Bacteroides thetaiotaomicron BT_2093 – Putative cytidylate kinase

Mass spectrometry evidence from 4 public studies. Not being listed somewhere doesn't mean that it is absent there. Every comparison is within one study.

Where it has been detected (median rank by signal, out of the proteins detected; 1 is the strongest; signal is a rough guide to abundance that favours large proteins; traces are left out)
- cultured cells (Bacteroides thetaiotaomicron with Agathobacter rectalis)  no. 620 of 2000 (1 study)
- cultured cells  no. 680 of 2000 (3 studies, 620 to 760)

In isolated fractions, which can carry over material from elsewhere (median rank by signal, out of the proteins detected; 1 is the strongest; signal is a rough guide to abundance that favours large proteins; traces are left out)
- cultured cells, membranes  no. 680 of 3200 (1 study)

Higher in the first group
- egg-white protein vs glucose as sole carbon source [Bacteroides thetaiotaomicron VPI-5482 cultures in minimal medium]: 1.6× (n=3)
- mucin vs glucose as sole carbon source [Bacteroides thetaiotaomicron VPI-5482 cultures in minimal medium]: 1.7× (n=3)

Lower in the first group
- BT1221 (G6PDH) deletion vs wild type [whole cells of Bacteroides thetaiotaomicron VPI-5482]: 1.6× (n=6)
- rokA (glucokinase) deletion vs wild type [whole cells of Bacteroides thetaiotaomicron VPI-5482]: 1.8× (n=5)